== Gprk1 – G protein-coupled receptor kinase 1, Drosophila melanogaster ==

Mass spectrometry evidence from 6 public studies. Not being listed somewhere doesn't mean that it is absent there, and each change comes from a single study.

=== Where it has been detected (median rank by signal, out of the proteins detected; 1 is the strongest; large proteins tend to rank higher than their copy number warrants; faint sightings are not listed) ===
head	rank 1300 of 5300 (3 studies, 950 to 1600)
preblastoderm embryo extract	rank 1600 of 2500 (1 study)
S2R+ cells	rank 2600 of 4200 (1 study)
prepupa	rank 3500 of 6900 (1 study)
larva	rank 3100 of 5000 (1 study)

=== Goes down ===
Drosophila S2R+ cells | Fl(2)d knockdown vs lacZ control knockdown | 1.5× (n=4)
Drosophila S2R+ cells | Virilizer knockdown vs lacZ control knockdown | 1.9× (n=4)